Title: Gastric antrum of Mongolian gerbils with Helicobacter pylori-induced atrophic gastritis compared with uninfected antrum (rows 1–229 of 459)

Mongolian gerbils were infected for 12–16 weeks with Helicobacter pylori strain 7.13, which carries an active Cag type IV secretion system, or were left uninfected. Antrum regions were marked out on stomach tissue sections, digested with trypsin in place and analysed by label-free LC-MS/MS. The infected animals compared here had developed atrophic gastritis, a premalignant condition in which acid-secreting parietal cells and pepsinogen-producing chief cells are lost. In this model these stomachs also carried small foci of dysplasia or carcinoma.

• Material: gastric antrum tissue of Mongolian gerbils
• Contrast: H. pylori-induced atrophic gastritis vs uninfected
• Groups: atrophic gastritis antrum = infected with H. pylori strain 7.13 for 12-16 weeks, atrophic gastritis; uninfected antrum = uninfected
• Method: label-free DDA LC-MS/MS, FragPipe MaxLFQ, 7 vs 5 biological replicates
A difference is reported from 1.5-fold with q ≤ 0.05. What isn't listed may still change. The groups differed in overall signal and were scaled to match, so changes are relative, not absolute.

Of 1222 proteins compared, 184 were higher and 275 lower in “atrophic gastritis antrum” than in “uninfected antrum”.

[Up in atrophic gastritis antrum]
guanylate-binding protein 2 (XP_021517127.1): 30x, 7/7 agree; lysozyme C-2 (XP_021499308.1): 29x, 7/7 agree; signal transducer and activator of transcription 1-alpha/beta isoform X2 (XP_021498711.1): 23x, 7/7 agree; tryptophan--tRNA ligase, cytoplasmic (XP_021498254.1): 21x, 7/7 agree; deoxynucleoside triphosphate triphosphohydrolase SAMHD1 (XP_021519801.1): 17x, 7/7 agree; eosinophil peroxidase (XP_021519633.1): 16x, 7/7 agree; coronin-1A (XP_021491611.1): 15x, 7/7 agree; myeloperoxidase (XP_021519631.1): 14x, 7/7 agree; plastin-2 (XP_021490726.1): 7.5x, 7/7 agree; cytosol aminopeptidase (XP_021512947.1): 6.5x, 7/7 agree; major vault protein (XP_021491523.1): 5.4x, 7/7 agree; tyrosine-protein phosphatase non-receptor type 6 isoform X1 (XP_021492652.1): 5.3x, 7/7 agree; fibrinogen alpha chain (XP_021490291.1): 5.1x, 7/7 agree; pregnancy zone protein-like (XP_021516418.1): 4.9x, 7/7 agree; complement C4-A (XP_021511544.1): 4.8x, 7/7 agree.
ferritin heavy chain (XP_021491746.1): 4.8x, 7/7 agree; superoxide dismutase (XP_021491394.1): 4.7x, 7/7 agree; apolipoprotein E (XP_021497873.1): 4.5x, 7/7 agree; murinoglobulin-2-like (XP_021488326.1): 4.5x, 7/7 agree; CD44 antigen (XP_021484880.1): 4.4x, 7/7 agree; fibrinogen beta chain (XP_021490288.1): 4.4x, 7/7 agree; ras-related protein Rab-8B (XP_021494015.1): 4.2x, 7/7 agree; hemopexin (XP_021510763.1): 4.1x, 7/7 agree; glucose-6-phosphate 1-dehydrogenase (XP_021514945.1): 3.8x, 7/7 agree; alpha-1-antitrypsin (XP_021484872.1): 3.8x, 7/7 agree; ferritin light chain (XP_021512301.1): 3.6x, 7/7 agree; galectin-3 (XP_021496937.1): 3.5x, 7/7 agree; complement C3 (XP_021487496.1): 3.5x, 7/7 agree; histone H1.1 (XP_021500537.1): 3.3x, 7/7 agree; apolipoprotein A-I (XP_021495435.1): 3.2x, 7/7 agree.
complement factor B (XP_021511576.1): 3.1x, 7/7 agree; ras-related protein Rab-5C (NP_001099310.2): 3.1x, 7/7 agree; cytosolic non-specific dipeptidase (XP_021504449.1): 3x, 7/7 agree; cytoskeleton-associated protein 4 (XP_021516196.1): 2.9x, 7/7 agree; leukocyte elastase inhibitor (XP_021509336.1): 2.9x, 7/7 agree; tyrosine--tRNA ligase, cytoplasmic isoform X1 (XP_021492715.1): 2.7x, 7/7 agree; V-type proton ATPase subunit B, brain isoform (XP_021507811.1): 2.7x, 7/7 agree; 2',3'-cyclic-nucleotide 3'-phosphodiesterase isoform X1 (XP_021483159.1): 2.6x, 7/7 agree; actin-related protein 2/3 complex subunit 1B (XP_021515736.1): 2.6x, 7/7 agree; protein RCC2 (XP_021484371.1): 2.6x, 7/7 agree; murinoglobulin-1-like (XP_021484886.1): 2.6x, 7/7 agree; transketolase (XP_021490883.1): 2.5x, 7/7 agree; stromal membrane-associated protein 2 (XP_021495151.1): 2.5x, 7/7 agree; thioredoxin domain-containing protein 5 (XP_021488773.1): 2.5x, 7/7 agree; interferon-induced transmembrane protein 3 (XP_021501899.1): 2.4x, 7/7 agree.
lamin-B receptor (XP_021489322.1): 2.4x, 7/7 agree; fibronectin isoform X7 (XP_021507233.1): 2.4x, 7/7 agree; murinoglobulin-2-like (XP_021485341.1): 2.4x, 7/7 agree; fibrinogen gamma chain isoform X1 (XP_021490289.1): 2.3x, 7/7 agree; protein disulfide-isomerase A4 (XP_021518899.1): 2.3x, 7/7 agree; murinoglobulin-2-like, partial (XP_021485431.1): 2.3x, 7/7 agree; plasminogen isoform X1 (XP_021503417.1): 2.3x, 7/7 agree; annexin A1 (XP_021508209.1): 2.3x, 7/7 agree; endoplasmin (XP_021516844.1): 2.3x, 7/7 agree; calreticulin (XP_021487879.1): 2.3x, 7/7 agree; 6-phosphogluconate dehydrogenase, decarboxylating (XP_021488044.1): 2.3x, 7/7 agree; inter-alpha-trypsin inhibitor heavy chain H2 (XP_021487517.1): 2.3x, 7/7 agree; CLIP-associating protein 1 isoform X11 (XP_021488909.1): 2.3x, 4/4 agree; serum albumin-like (XP_021514805.1): 2.3x, 7/7 agree; glycylpeptide N-tetradecanoyltransferase 1 (XP_021487596.1): 2.2x, 7/7 agree.
nucleolar RNA helicase 2 (XP_021507131.1): 2.2x, 7/7 agree; keratin, type II cytoskeletal 7 (XP_021510094.1): 2.2x, 7/7 agree; copine-3 isoform X1 (XP_021518495.1): 2.2x, 7/7 agree; ras-related C3 botulinum toxin substrate 2 isoform X1 (XP_021492441.1): 2.2x, 7/7 agree; glycogen phosphorylase, liver form (XP_021509663.1): 2.2x, 7/7 agree; RNA-binding protein 12 isoform X6 (XP_021496207.1): 2.2x, 7/7 agree; leucine-rich repeat-containing protein 59 (XP_021497303.1): 2.2x, 7/7 agree; protein transport protein Sec24D-like, partial (XP_021509715.1): 2.1x, 7/7 agree; V-type proton ATPase catalytic subunit A, partial (XP_021512463.1): 2.1x, 7/7 agree; moesin, partial (XP_021484010.1): 2.1x, 7/7 agree; protein disulfide-isomerase A3 (XP_021505521.1): 2x, 7/7 agree; actin-related protein 2/3 complex subunit 2 (XP_021520029.1): 2x, 7/7 agree; signal peptidase complex subunit 2 (XP_021514664.1): 2x, 7/7 agree; probable ATP-dependent RNA helicase DDX5 (NP_001007614.1): 2x, 7/7 agree; L-lactate dehydrogenase A chain (XP_021510880.1): 2x, 7/7 agree.
cathepsin D (XP_021489123.1): 2x, 7/7 agree; UTP--glucose-1-phosphate uridylyltransferase isoform X1 (XP_021510005.1): 2x, 7/7 agree; collagen alpha-1(XVIII) chain isoform X1 (XP_021486618.1): 1.9x, 7/7 agree; protein disulfide-isomerase A6 (XP_021499118.1): 1.9x, 7/7 agree; protein CASC4 isoform X1 (XP_021504683.1): 1.9x, 7/7 agree; enhancer of mRNA-decapping protein 4 isoform X1 (XP_021487874.1): 1.9x, 7/7 agree; coactosin-like protein (XP_003495161.1): 1.9x, 7/7 agree; histone H1.2 isoform X1 (XP_021500535.1): 1.9x, 7/7 agree; leukotriene A-4 hydrolase (XP_021511142.1): 1.9x, 7/7 agree; myb-binding protein 1A (XP_021513038.1): 1.9x, 7/7 agree; splicing factor 3A subunit 3 (NP_001020869.1): 1.9x, 7/7 agree; endoplasmic reticulum resident protein 29 (XP_021488844.1): 1.9x, 7/7 agree; protein-glutamine gamma-glutamyltransferase 2 (XP_021519595.1): 1.9x, 7/7 agree; lysine--tRNA ligase isoform X2 (XP_021503253.1): 1.9x, 7/7 agree; lupus La protein (XP_021491254.1): 1.8x, 7/7 agree.
actin-related protein 3-like (XP_021482629.1): 1.8x, 7/7 agree; histone H1.5 isoform X1 (XP_021511761.1): 1.8x, 7/7 agree; Proteasome subunit alpha type-2 (Psma2): 1.8x, 7/7 agree; hypoxia up-regulated protein 1 (XP_021515044.1): 1.8x, 7/7 agree; serotransferrin-like (XP_021518927.1): 1.8x, 7/7 agree; superkiller viralicidic activity 2-like 2, partial (XP_021494580.1): 1.8x, 6/6 agree; proteasome subunit alpha type-5 (XP_021487392.1): 1.8x, 7/7 agree; host cell factor 1 isoform X1 (XP_021484836.1): 1.8x, 7/7 agree; 78 kDa glucose-regulated protein (XP_021516616.1): 1.8x, 7/7 agree; polypyrimidine tract-binding protein 1 isoform X1 (XP_021497589.1): 1.8x, 7/7 agree; sodium/potassium-transporting ATPase subunit beta-1 (XP_021495109.1): 1.8x, 7/7 agree; proteasome subunit beta type-1 (XP_021513092.1): 1.8x, 7/7 agree; protein transport protein Sec23B isoform X1 (XP_021492486.1): 1.8x, 7/7 agree; cation-dependent mannose-6-phosphate receptor (XP_021505666.1): 1.8x, 7/7 agree; serpin B6-like (XP_021513442.1): 1.8x, 6/7 agree.
coatomer subunit beta (XP_021505278.1): 1.8x, 7/7 agree; acyl-coenzyme A thioesterase 9, mitochondrial, partial (XP_021486298.1): 1.8x, 7/7 agree; proteasome subunit alpha type-7 (XP_006976104.1): 1.8x, 7/7 agree; poly(U)-binding-splicing factor PUF60 isoform X1 (XP_021514175.1): 1.8x, 7/7 agree; acidic leucine-rich nuclear phosphoprotein 32 family member B isoform X1 (XP_021497169.1): 1.7x, 7/7 agree; elongation factor 1-gamma (XP_021507533.1): 1.7x, 7/7 agree.

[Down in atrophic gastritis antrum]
tetratricopeptide repeat protein 38 (XP_021486568.1): 12x, 7/7 agree; cytochrome P450 2S1 isoform X1 (XP_021513163.1): 7.5x, 4/4 agree; glutathione S-transferase A2 (XP_021512122.1): 6.9x, 2/2 agree; aldose reductase-related protein 2 (XP_021490808.1): 6.8x, 7/7 agree; tubulin polymerization-promoting protein family member 3 (XP_021488604.1): 6.3x, 6/6 agree; asporin (XP_021513898.1): 6x, 7/7 agree; decorin (XP_021514527.1): 5.5x, 7/7 agree; cysteine-rich protein 2 (XP_021510931.1): 5x, 6/6 agree; sorbin and SH3 domain-containing protein 2 isoform X3 (XP_021514691.1): 4.9x, 7/7 agree; alcohol dehydrogenase 1 (XP_021511469.1): 4.8x, 5/5 agree; mimecan (XP_021513900.1): 4.8x, 7/7 agree; gastrokine-2 (XP_021503421.1): 4.3x, 4/4 agree; tenascin-X-like, partial (XP_021511514.1): 4.2x, 3/3 agree; protein kinase C delta-binding protein (XP_021510744.1): 4.1x, 5/5 agree; villin-like protein isoform X1 (XP_021503691.1): 4.1x, 5/5 agree; gastrokine-1-like (XP_021484826.1): 4x, 4/4 agree; V-set and immunoglobulin domain-containing protein 1 (XP_021517975.1): 4x, 7/7 agree; collagen alpha-1(V) chain isoform X1 (XP_021494005.1): 3.9x, 7/7 agree.
PDZ and LIM domain protein 3 (XP_021514687.1): 3.9x, 7/7 agree; integrin alpha-7 isoform X1 (XP_021515822.1): 3.9x, 7/7 agree; tenascin-X-like, partial (XP_021518735.1): 3.7x, 7/7 agree; lumican (XP_021519150.1): 3.6x, 7/7 agree; collagen alpha-2(I) chain (XP_021506511.1): 3.6x, 7/7 agree; desmoplakin isoform X1 (XP_021488775.1): 3.6x, 7/7 agree; cysteine and glycine-rich protein 1 (NP_001244214.1): 3.5x, 7/7 agree; cytochrome c oxidase subunit 6B1 (XP_021497016.1): 3.5x, 6/6 agree; retinal dehydrogenase 1 (XP_021482200.1): 3.4x, 7/7 agree; acylcarnitine hydrolase-like isoform X1 (XP_021487307.1): 3.4x, 5/5 agree; collagen alpha-2(V) chain (XP_021503688.1): 3.4x, 7/7 agree; claudin-18 (XP_021515813.1): 3.4x, 7/7 agree; collagen alpha-1(I) chain (XP_021497300.1): 3.4x, 7/7 agree; tensin-1 isoform X1 (XP_021519964.1): 3.3x, 7/7 agree; four and a half LIM domains protein 1 isoform X3 (XP_021520496.1): 3.3x, 7/7 agree; transgelin (XP_021495421.1): 3.3x, 7/7 agree; smoothelin isoform X2 (XP_021507909.1): 3.3x, 7/7 agree; polymerase I and transcript release factor (XP_021496875.1): 3.3x, 7/7 agree.
aldehyde dehydrogenase X, mitochondrial (XP_021503634.1): 3.3x, 5/5 agree; neuroblast differentiation-associated protein AHNAK-like, partial (XP_021486361.1): 3.3x, 7/7 agree; sodium/hydrogen exchanger 1 (XP_021499463.1): 3.2x, 4/4 agree; voltage-dependent calcium channel subunit alpha-2/delta-1-like, partial (XP_021484080.1): 3.2x, 5/5 agree; XP_021497108.1: 3.2x, 7/7 agree; branched-chain-amino-acid aminotransferase, mitochondrial (XP_021496072.1): 3.1x, 6/6 agree; synaptopodin-2-like (XP_021509716.1): 3.1x, 7/7 agree; 3-mercaptopyruvate sulfurtransferase (XP_021492431.1): 3.1x, 7/7 agree; adenylyl cyclase-associated protein 2 isoform X1 (XP_021498494.1): 3x, 7/7 agree; methylmalonate-semialdehyde dehydrogenase [acylating], mitochondrial (XP_021489810.1): 3x, 7/7 agree; calponin-1 (XP_021499508.1): 3x, 7/7 agree; acetyl-coenzyme A synthetase 2-like, mitochondrial (XP_021519107.1): 3x, 4/4 agree; cytochrome b-c1 complex subunit 7 (XP_021483980.1): 3x, 7/7 agree; filamin-C (XP_021517555.1): 3x, 7/7 agree; delta-sarcoglycan, partial (XP_021517416.1): 2.9x, 4/4 agree; isocitrate dehydrogenase (XP_021509414.1): 2.9x, 7/7 agree; sulfotransferase 1C2 (XP_021518396.1): 2.9x, 7/7 agree; caveolin-2 (XP_021499770.1): 2.8x, 7/7 agree.
thiosulfate sulfurtransferase (XP_021492430.1): 2.8x, 7/7 agree; plakophilin-2 isoform X1 (XP_021514417.1): 2.8x, 6/6 agree; collagen alpha-1(XV) chain isoform X1 (XP_021497172.1): 2.8x, 3/3 agree; L-lactate dehydrogenase B chain (XP_021514532.1): 2.8x, 7/7 agree; dystrobrevin alpha (XP_021518043.1): 2.7x, 4/4 agree; fatty acid-binding protein, heart (XP_021492230.1): 2.7x, 3/3 agree; sarcolemmal membrane-associated protein isoform X1 (XP_021511688.1): 2.7x, 7/7 agree; Myosin regulatory light polypeptide 9 (MYL9) from Pongo abelii: 2.7x, 4/4 agree; Calcium/calmodulin-dependent protein kinase type II subunit gamma (Camk2g) from Mus musculus: 2.7x, 4/4 agree; myosin light chain kinase, smooth muscle isoform X2 (XP_021490309.1): 2.7x, 4/4 agree; desmin (XP_021481905.1): 2.6x, 7/7 agree; perilipin-4 (XP_021488706.1): 2.6x, 7/7 agree; adenylate kinase isoenzyme 1 (XP_021515975.1): 2.6x, 7/7 agree; MAP7 domain-containing protein 1 isoform X2 (XP_021502264.1): 2.6x, 5/5 agree; histone H1.0 (XP_021483072.1): 2.6x, 7/7 agree; acetyl-CoA acetyltransferase, mitochondrial isoform X1 (XP_021494369.1): 2.6x, 7/7 agree; aspartate aminotransferase, cytoplasmic (XP_021500321.1): 2.6x, 7/7 agree; neuroblast differentiation-associated protein AHNAK isoform X1 (XP_021507504.1): 2.6x, 7/7 agree.
creatine kinase B-type (XP_021511664.1): 2.6x, 6/7 agree; palladin isoform X1 (XP_021516235.1): 2.6x, 7/7 agree; collagen alpha-1(XI) chain, partial (XP_021483350.1): 2.6x, 7/7 agree; basigin isoform X1 (XP_021497539.1): 2.6x, 7/7 agree; collagen alpha-1(XII) chain, partial (XP_021482429.1): 2.5x, 7/7 agree; keratin, type II cytoskeletal 8 (XP_021499237.1): 2.5x, 7/7 agree; caveolin-1 (XP_006984342.1): 2.5x, 7/7 agree; desmoglein-2-like, partial (XP_021484172.1): 2.5x, 5/5 agree; redox-regulatory protein FAM213A isoform X1 (XP_021513452.1): 2.5x, 6/6 agree; guanine nucleotide-binding protein (XP_021513118.1): 2.4x, 4/4 agree; junction plakoglobin (XP_021516402.1): 2.4x, 7/7 agree; myosin-11 isoform X7 (XP_021513232.1): 2.4x, 7/7 agree; perilipin-4-like, partial (XP_021486328.1): 2.4x, 7/7 agree; PDZ and LIM domain protein 7 isoform X1 (XP_021494780.1): 2.4x, 7/7 agree; protein NDRG2 isoform X1 (XP_021507968.1): 2.4x, 3/3 agree; H2B.U histone 1 (NP_001103111.1): 2.4x, 7/7 agree; succinate--CoA ligase (XP_021487622.1): 2.4x, 7/7 agree; supervillin isoform X8 (XP_021503187.1): 2.4x, 7/7 agree.
KN motif and ankyrin repeat domain-containing protein 2 (XP_021499484.1): 2.4x, 7/7 agree; prolargin (XP_021489475.1): 2.4x, 7/7 agree; epoxide hydrolase 1 (XP_021511244.1): 2.4x, 7/7 agree; ATP-dependent 6-phosphofructokinase, muscle type (XP_021511494.1): 2.4x, 7/7 agree; sorbin and SH3 domain-containing protein 1 isoform X4 (XP_021488727.1): 2.3x, 7/7 agree; carbonic anhydrase 2 (XP_021519321.1): 2.3x, 7/7 agree; plasma membrane calcium-transporting ATPase 4 isoform X2 (XP_021489444.1): 2.3x, 7/7 agree; CDGSH iron-sulfur domain-containing protein 1 (XP_021511268.1): 2.3x, 7/7 agree; succinate--CoA ligase (XP_021493274.1): 2.3x, 7/7 agree; membrane primary amine oxidase (XP_021496865.1): 2.3x, 7/7 agree; lamin (XP_021493399.1): 2.3x, 7/7 agree; 2-oxoisovalerate dehydrogenase subunit alpha, mitochondrial (XP_021513175.1): 2.3x, 3/3 agree; selenium-binding protein 1 (XP_021503772.1): 2.3x, 7/7 agree; EH domain-containing protein 2 (XP_021503969.1): 2.3x, 7/7 agree; glutathione S-transferase kappa 1 isoform X1 (XP_021508326.1): 2.2x, 7/7 agree; delta-1-pyrroline-5-carboxylate dehydrogenase, mitochondrial (XP_021483598.1): 2.2x, 7/7 agree; enoyl-CoA delta isomerase 1, mitochondrial (XP_021500381.1): 2.2x, 7/7 agree; NADH dehydrogenase [ubiquinone] iron-sulfur protein 5-like (XP_021516757.1): 2.2x, 7/7 agree.
V-set and immunoglobulin domain-containing protein 2 (XP_021494315.1): 2.2x, 7/7 agree; PC4 and SFRS1-interacting protein isoform X1 (XP_021506062.1): 2.2x, 7/7 agree; myosin-10 isoform X1 (XP_021498195.1): 2.2x, 7/7 agree; drebrin isoform X1 (XP_021494794.1): 2.2x, 5/5 agree.

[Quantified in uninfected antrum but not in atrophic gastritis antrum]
potassium-transporting ATPase subunit beta-like (XP_021508693.1): 5/5 replicates; carbonic anhydrase 9 (XP_021514110.1): 4/5 replicates; protein stum homolog (XP_021510605.1): 4/5 replicates; integrin alpha-5 (XP_021507764.1): 5/5 replicates; BTB/POZ domain-containing protein KCTD14 (XP_021490483.1): 4/5 replicates; creatine kinase M-type (XP_021497799.1): 5/5 replicates.

The strongest increases are interferon-inducible proteins (guanylate-binding protein 2, STAT1, tryptophan--tRNA ligase, SAMHD1) and granulocyte enzymes such as myeloperoxidase and eosinophil peroxidase. Fibrinogen chains, complement C3 and C4 and protease inhibitors also rise, which fits immune-cell infiltration and plasma leakage into inflamed mucosa. Among the decreases are the mucosal gastrokines and stromal and smooth-muscle proteins (decorin, asporin, lumican, collagens, cysteine and glycine-rich protein 1). The stromal and muscle losses may partly reflect dilution by infiltrate or differences in how much submucosa and muscularis each section contained.